TG 16:0_18:3_18:3

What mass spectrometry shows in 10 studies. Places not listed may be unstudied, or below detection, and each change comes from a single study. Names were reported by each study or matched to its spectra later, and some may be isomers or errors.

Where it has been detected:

- blood plasma (Homo sapiens); 2 studies
- aerial parts (Arabidopsis thaliana); 1 study
- shoot (Arabidopsis thaliana); 1 study
- skeletal muscle (Danio rerio); 1 study
- fruit (Fragaria x ananassa); 1 study
- bone (Homo sapiens); 1 study
- stool (Homo sapiens); 1 study
- feces (Mus musculus); 1 study
- heart (Mus musculus); 1 study
- liver (Mus musculus); 1 study
- leaf (Ocimum basilicum); 1 study
- aerial parts (Oryza sativa); 1 study
- fruit (Solanum lycopersicum); 1 study
- aerial parts (Solanum melongena); 1 study

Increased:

- heat stress (38 °C, 1 day) vs control (22 °C), in upper-ground parts of 17-day-old Arabidopsis thaliana Col-0 plants grown on agar plates: 7.4× (n=3)

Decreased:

- whole-body Gclc knockout vs wild type, both tamoxifen-treated, in serum of adult mice: 11× (n=4)